CAMK2G – Calcium/calmodulin dependent protein kinase II gamma in Chlorocebus sabaeus

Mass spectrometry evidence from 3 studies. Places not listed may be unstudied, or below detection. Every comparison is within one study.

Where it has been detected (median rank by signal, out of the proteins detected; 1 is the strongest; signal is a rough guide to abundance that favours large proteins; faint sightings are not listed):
• Vero E6 cells — #1800 of 6100 (1 study)
• Vero E6 cells (Chlorocebus sabaeus with Severe acute respiratory syndrome coronavirus 2) — #2400 of 5300 (2 studies, 1700 to 3000)
• COS-7 cells — #3900 of 7900 (1 study)